tdcA, Transcriptional activator for amino acids degradation (LysR family) in Klebsiella pneumoniae

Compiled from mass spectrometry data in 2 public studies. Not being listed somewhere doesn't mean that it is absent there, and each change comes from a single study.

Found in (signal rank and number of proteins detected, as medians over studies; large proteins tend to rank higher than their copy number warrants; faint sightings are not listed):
• cultured cells: #1000 of 1700 (1 study)
• macrophages (Mus musculus with Klebsiella pneumoniae): #3200 of 6400 (1 study)

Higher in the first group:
• PaDBS1R1-sensitive Klebsiella pneumoniae grown in LB medium; PaDBS1R1 (5.8 µmol/L) vs untreated, in sensitive strain: 3.5x (n=3)